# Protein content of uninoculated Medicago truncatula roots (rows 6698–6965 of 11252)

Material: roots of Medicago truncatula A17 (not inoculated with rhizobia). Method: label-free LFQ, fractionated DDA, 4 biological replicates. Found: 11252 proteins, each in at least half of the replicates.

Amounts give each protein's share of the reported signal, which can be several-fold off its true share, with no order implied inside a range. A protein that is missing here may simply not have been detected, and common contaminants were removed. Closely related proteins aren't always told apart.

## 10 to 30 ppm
gene_or_accession	description
11405514	NB-ARC domain disease resistance protein
11406756	LRR receptor-like kinase
11407149	Uncharacterized protein
11407444	Putative anthocyanidin 3-O-glucoside 2-O-glucosyltransferase
11407644	Alpha-L-arabinofuranosidase/beta-D-xylosidase
11407910	Dual-specificity kinase domain protein
11408023	Putative Ulp1 peptidase
11408074	Glutaredoxin C4
11408253	Eukaryotic translation initiation factor 3 subunit F
11408558	Cytochrome P450 81E8
11410021	FTSH extracellular protease family protein
11410041	Endo-beta-mannosidase-like mannosylglycoprotein
11410060	Alkaline/neutral invertase
11410130	Endoglucanase
11410522	Trehalose 6-phosphate phosphatase
11411514	Putative alcohol dehydrogenase
11411674	Putative SNARE associated golgi family protein
11412880	PPR containing plant-like protein
11413303	Calmodulin-domain kinase CDPK protein
11413544	30S ribosomal protein S20
11413871	Kynurenine-oxoglutarate transaminase-like protein
11414313	Emsy amine-terminus (ENT)/plant tudor-like domain protein
11414356	Putative alpha/Beta hydrolase
11414428	Haloacid dehalogenase-like hydrolase
11414603	Gibberellin 2-beta-dioxygenase
11414735	IQ calmodulin-binding motif protein
11414869	Protein arginine methyltransferase NDUFAF7
11416029	Chaperone DnaJ domain protein
11416146	Putative dual-specificity kinase TKL-Pl-4 family
11416444	Beta-glucosidase
11416645	Alkaline phytoceramidase
11416751	Putative PDZ domain, tetratricopeptide-like helical domain-containing protein
11416822	30S ribosomal protein S6
11416836	Histidine phosphotransfer protein
11417211	Cysteine-rich receptor-kinase-like protein
11417728	Peroxisomal adenine nucleotide carrier protein
11418657	IDS4-like protein
11419223	Eukaryotic translation initiation factor 3 subunit C
11419393	Putative regulator of nonsense-mediated decay, UPF3
11419527	Cell division FtsZ-like protein
11419603	ARM repeat CCCH-type zinc finger protein
11420118	YGL010w-like protein
11420516	Probable 6-phosphogluconolactonase
11420563	E3 ubiquitin-protein ligase PRT1-like protein
11420876	GATA transcription factor
11421239	Metallo-hydrolase/oxidoreductase superfamily protein
11421306	O-glycosyl hydrolase family 17 protein
11421339	PWWP domain protein
11422224	Zinc finger (Ran-binding) family protein
11425476	YaeB/AF-0241 family methyltransferase, putative
11426023	PPR containing plant-like protein
11427815	Putative beta-lactamase transcription factor MYB family
11428054	BEL1-related homeotic protein
11429209	tRNA pseudouridine synthase
11429563	TIME FOR coffee-like protein, putative
11429840	Tousled-like kinase 2
11430026	Short-chain dehydrogenase/reductase
11430239	Putative nucleotide-binding alpha-beta plait domain-containing protein
11430531	COP1-interacting-like protein
11430699	DNA replication licensing factor MCM7
11430956	Leucine-rich receptor-like kinase family protein
11431645	SLH domain-containing protein
11431692	Nodule Cysteine-Rich (NCR) secreted peptide
11431773	Putative Sde2 domain-containing protein
11432485	Glycoside hydrolase family 3 amino-terminal domain protein
11432917	Homeobox leucine zipper protein
11433182	Kinase 1B
11434158	Peptide transporter
11434893	Phospholipid-transporting ATPase
11435087	Kinase interacting (KIP1-like) family protein
11435320	WNK kinase
11435845	Transmembrane protein, putative
11436036	Two-component response regulator
11436892	Pre-mRNA-splicing factor 38
11438512	Sugar porter (SP) family MFS transporter
11439016	MACPF domain protein
11439404	Putative transcription factor WD40-like family
11439465	Eukaryotic translation initiation factor 2c, putative
11439567	Lactoylglutathione lyase-like protein
11439917	Prolyl 4-hydroxylase alpha-like protein
11439975	LRR receptor-like kinase family protein
11440541	Chitinase (Class Ib) / Hevein
11440759	Prolyl 4-hydroxylase alpha-like protein
11441066	DNA polymerase alpha subunit B
11442492	Putative 7-deoxyloganetin glucosyltransferase
11443444	FAM210B-like protein
11443780	Putative cucumisin
11444621	NAD(P)H dehydrogenase B2
11444942	Glucan endo-1,3-beta-glucosidase
11445171	Putative Phox domain, sorting nexin
11445329	Serine/Threonine kinase family protein
11445525	DUF946 family protein
11446301	Uncharacterized protein
25480539	Cytochrome P450 family protein
25480791	DUF4057 family protein
25480816	Cytochrome P450 family 71 protein
25480867	2OG-Fe(II) oxygenase family oxidoreductase
25481974	2OG-Fe(II) oxygenase family oxidoreductase
25482134	tRNA wybutosine-synthesizing-like protein
25482354	Fertilization-independent endosperm protein
25482383	NB-ARC domain disease resistance protein
25482407	Putative stearoyl-[acyl-carrier-protein] 9-desaturase
25482479	WAT1-related protein
25482496	Uncharacterized protein
25483594	TRAF-type zinc finger protein
25483720	Harpin-induced-like protein
25483894	Ethylene-responsive kinase
25484300	Alpha/beta-hydrolase superfamily protein
25484569	Cystathionine beta-lyase/cystathionine gamma-synthase
25485220	Class IV aminotransferase
25486282	Putative CAP Gly-rich domain, leucine-rich repeat domain, L domain-containing protein
25486615	Nucleic acid-binding protein, putative
25487130	Cytochrome P450 family 72 protein
25487136	Chalcone-flavonone isomerase family protein
25487364	Transcription factor tfiiic, tau55-like protein, putative
25487617	Lipoyl synthase, mitochondrial
25488510	Ribonucleoside-diphosphate reductase
25488882	Putative UDP-N-acetylglucosamine--dolichyl-phosphate N-acetylglucosaminephosphotransferase
25489534	Putative Rhodanese-like domain-containing protein
25489807	Receptor-like kinase
25490256	Filament-plant-like protein
25490802	Glycoside hydrolase family 3 protein
25492383	Carboxypeptidase
25492654	ATPase family AAA domain protein
25492868	Glucan endo-1,3-beta-glucosidase
25493059	28 kDa heat-and acid-stable phosphoprotein-like protein
25493593	Light harvesting-like protein
25493634	PGR5-like protein 1A
25493764	Putative transcription factor WD40-like family
25493796	Putative WW domain binding protein
25495138	Putative ribosomal protein S11
25495574	Isoprenylcysteine alpha-carbonyl methylesterase ICME protein
25495617	Alpha-1,3-glucosyltransferase
25495648	Alpha/beta superfamily hydrolase
25495871	Transmembrane amino acid transporter family protein
25495967	Putative adenosinetriphosphatase
25496303	Peroxidase
25496860	Lysine-specific histone demethylase-like protein
25496993	Glucan endo-1,3-beta-glucosidase-like protein
25497956	Nucleoporin-like protein
25498267	Putative transcription factor interactor and regulator LIM family
25498433	Transmembrane protein, putative
25499261	Pre-mRNA-splicing factor SLU7-like protein
25499281	Charged multivesicular body protein
25499710	Ankyrin repeat 13B-like protein
25499914	Receptor-like kinase S.2
25500035	Calcium ion-binding protein, putative
25500575	LRR receptor-like kinase
25500875	KTI12-like, chromatin associated protein
25500955	Glycosyl hydrolase family 16 xyloglucan endotransglycosylase
25501130	Pectinesterase
25501131	Pectinesterase
25501237	Plasma-membrane choline transporter family protein
25501906	Putative cyclase-associated protein CAP/septum formation inhibitor MinC
25501968	Putative mitochondrial carrier protein
25502430	CTP synthase
25502559	Proteasome subunit alpha type
25502913	Phytoalexin deficient protein
A0A072TKV1	Uncharacterized protein
A0A072TTJ1	Autophagy-like protein
A0A072TTV3	Filament-like plant protein
A0A072U0W8	Putative serine incorporator/TMS membrane protein
A0A072U3D2	Mediator of RNA polymerase II transcription subunit 27
A0A072U4P1	mRNA cap guanine-N7 methyltransferase
A0A072UES1	Flavonol synthase/flavanone 3-hydroxylase
A0A072UP47	ERD (Early-responsive to dehydration stress) family protein
A0A072UQE4	Non-specific serine/threonine protein kinase
A0A072URV4	DEAD-box ATP-dependent RNA helicase-like protein
A0A072UU47	Glycoside hydrolase family 1 protein
A0A072UVE3	BZIP transcription factor
A0A072UXR2	Exostosin family protein
A0A072UZ20	Kinase 1B
A0A072UZK0	Global transcription factor group protein
A0A072V061	Ubiquinone biosynthesis protein COQ4 homolog, mitochondrial
A0A072V0Z7	Oxidoreductase/ferric-chelate reductase
A0A072V2W7	Group 1 family glycosyltransferase
A0A072V310	Uroporphyrinogen-III synthase
A0A072VA63	NAD-dependent aldehyde dehydrogenase family protein
A0A072VBS1	Transcription factor IIA, alpha/beta subunit
A0A072VJ63	Armadillo/beta-catenin-like repeat protein
A0A072VLK6	Non-specific serine/threonine protein kinase
A0A072VM15	3-oxoacyl-(Acyl carrier) synthase II
A0A072VMJ6	Putative transcription factor WD40-like family
A0A072VN67	Transcription factor jumonji domain protein
A0A072VP42	DUF3598 domain-containing protein
A0A072W036	Transmembrane protein
A0A072W2B7	Plant phospholipase-like protein
A2Q6E2	Cryptochrome protein
B7FJQ2	Isoflavone reductase
G7I3N5	Catalytic/protein phosphatase type 2C
G7IEG1	CUE domain-containing protein
G7IHD4	Kinesin-like protein
G7IJR9	Plant/F7F23-4 protein
G7IRJ1	Cellulose synthase H1-like protein
G7ITW6	L-ascorbate oxidase-like protein
G7IUM1	ATP-dependent zinc metalloprotease FTSH protein
G7IXS6	Calcineurin B-like protein
G7IY17	Putative HAUS augmin-like complex subunit 4
G7IYC9	B-block-binding subunit of tfiiic protein, putative
G7J780	Transmembrane protein, putative
G7JC21	FAD/NAD(P)-binding oxidoreductase family protein
G7JR12	ABC transporter B family protein
G7JT56	Putative peptidase S49, protease IV, peptidase S49, SppA, ClpP/crotonase-like protein
G7JW19	Putative major sperm protein (MSP)
G7K592	Protein RER1
G7K5E9	Beta-amylase
G7K6J9	Putative PDZ domain, rubredoxin-type
G7K8Q7	PHD-finger protein
G7KCC3	Putative survival motor neuron
G7KGE4	Putative transcription factor interactor and regulator Znf-B family
G7KGK1	Glycosyltransferase family protein
G7KMU9	Kunitz type trypsin inhibitor / Alpha-fucosidase
G7KQL9	ABC-type cobalt transport system, ATPase component
G7KRT5	Homeobox protein luminidependens protein, putative
G7KTN9	DNA methyltransferase 1-associated protein
G7KUW6	E3 ubiquitin protein ligase
G7L2M8	GrpE protein homolog
G7L2W7	c-Myc-binding-like protein
G7LI73	Nucleolar GTP-binding protein 1
I3STT2	PPPDE thiol peptidase family protein, putative
I3SZF4	Transmembrane protein, putative
LecRK7	L-type lectin-domain receptor kinase IV.2-like protein
LYK3	LysM domain receptor-like kinase 3
MTR_0590s0010	Glucose-6-phosphate 1-dehydrogenase
MTR_1g007120	Putative thioredoxin-like protein
MTR_1g029130	Hexosyltransferase
MTR_1g072740	Pre-mRNA splicing factor
MTR_1g100980	Signal peptide peptidase-like protein
MTR_1g101990	GDP-fucose protein O-fucosyltransferase
MTR_1g109500	Alpha/beta fold hydrolase
MTR_2g026715	Nudix hydrolase superfamily protein
MTR_2g063620	RING/FYVE/PHD zinc finger protein
MTR_2g078340	Calcium-binding EF-hand protein
MTR_3g062340	NB-ARC domain disease resistance protein
MTR_3g062940	Bis(5-adenosyl)-triphosphatase
MTR_3g096330	Glycoside hydrolase family 28 protein
MTR_3g102420	DNA-directed RNA polymerase subunit
MTR_3g106410	Neurochondrin protein
MTR_4g051380	DNA-directed RNA polymerase subunit alpha
MTR_4g078505	Prefoldin protein
MTR_4g084800	Short-chain dehydrogenase/reductase
MTR_4g124590	1-phosphatidylinositol-3-phosphate 5-kinase
MTR_4g129920	Cytosolic purine 5-nucleotidase
MTR_4g131850	Patatin
MTR_5g022380	MFS transporter
MTR_5g043480	UvrB/uvrC domain protein
MTR_5g044720	UPF0420 C16orf58-like protein
MTR_5g089510	Telomerase activating protein Est1
MTR_5g098980	BZIP transcription factor
MTR_6g005030	30S ribosomal S17-like protein
MTR_6g075280	Pentatricopeptide (PPR) repeat protein
MTR_6g079830	Pentatricopeptide (PPR) repeat protein
MTR_6g093060	Transducin/WD40 repeat protein
MTR_7g047550	Chromosome condensation regulator RCC1 repeat protein
MTR_7g057520	Nuclear transport factor 2 and RNA recognition motif protein
MTR_7g082537	Wall-associated receptor kinase carboxy-terminal protein
MTR_7g094660	RNA-binding (RRM/RBD/RNP motif) family protein
MTR_7g101050	Cytoplasmic asparagine-tRNA ligase
MTR_8g024320	Transducin family protein/WD-40 repeat protein
MTR_8g032340	Signal recognition particle receptor FtsY
MTR_8g099455	Pleckstrin-like (PH) domain protein
NF-YB6	Nuclear transcription factor Y protein
PIN4	Auxin efflux carrier component
PyrB	Aspartate carbamoyltransferase, catalytic chain
Q2HVV9	Glycoside hydrolase, family 28
RBP2	RNA-binding protein 2
rpoC2	RNA polymerase beta subunit
ZIP7	Metal transport protein